# Cyclin-dependent kinases regulatory subunit 1 (CKS1) in Arabidopsis thaliana

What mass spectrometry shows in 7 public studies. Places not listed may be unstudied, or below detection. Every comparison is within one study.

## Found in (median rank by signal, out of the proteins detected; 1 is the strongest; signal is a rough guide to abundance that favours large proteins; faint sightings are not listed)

- cell suspension culture [no. 2200 of 4800 (1 study)]
- whole plant [no. 3100 of 8500 (2 studies, 3000 to 3300)]
- seedling [no. 2700 of 5000 (3 studies, 1500 to 2700)]

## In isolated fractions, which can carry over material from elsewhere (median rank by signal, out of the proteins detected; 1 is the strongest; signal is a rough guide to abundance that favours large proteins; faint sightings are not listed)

- cell suspension culture, soluble fraction [no. 1500 of 6000 (1 study)]

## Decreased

- 72 h white light vs 0 h (etiolated), in whole seedlings of Arabidopsis thaliana Col-0 grown 3 days in the dark: 1.6-fold (n=3)
- 96 h white light vs 0 h (etiolated), in whole seedlings of Arabidopsis thaliana Col-0 grown 3 days in the dark: 1.5-fold (n=3)